## TTN (Titin), Canis lupus

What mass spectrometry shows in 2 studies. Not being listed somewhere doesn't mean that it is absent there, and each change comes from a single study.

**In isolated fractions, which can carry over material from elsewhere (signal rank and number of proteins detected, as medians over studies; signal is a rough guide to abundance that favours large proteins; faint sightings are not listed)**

  distal colon, mucus  rank 56 of 3600 (1 study)
  proximal colon, mucus  rank 110 of 3200 (1 study)
  ileum, mucus  rank 380 of 3100 (1 study)

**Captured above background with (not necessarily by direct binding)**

  Pals1-APEX2-EGFP (0 min) vs NES-APEX2 control [streptavidin pull-downs of APEX2 proximity-labelled proteins from MDCK-II cells]: 2.4x (n=4)